**VIT_06s0009g02550 (Protein groES), Vitis vinifera**

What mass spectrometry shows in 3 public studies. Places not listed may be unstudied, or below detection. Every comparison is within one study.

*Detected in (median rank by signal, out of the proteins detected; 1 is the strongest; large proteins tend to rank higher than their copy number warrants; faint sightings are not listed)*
• leaf petiole | rank 980 of 3900 (1 study)
• leaf petiole (Vitis vinifera with Grapevine red blotch virus) | rank 1200 of 4000 (1 study)
• berry skin (Vitis vinifera with Vitis berlandieri with Vitis riparia) | rank 630 of 1000 (1 study)
• berry mesocarp | rank 780 of 1400 (1 study)
• berry skin | rank 680 of 1000 (1 study)
• leaf | rank 1800 of 2900 (1 study)
• leaf (Vitis vinifera with Grapevine red blotch virus) | rank 2100 of 3000 (1 study)

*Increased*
• berry mesocarp of Niagara Rosada grapevine | veraison vs pre-veraison | 2.1-fold (n=3)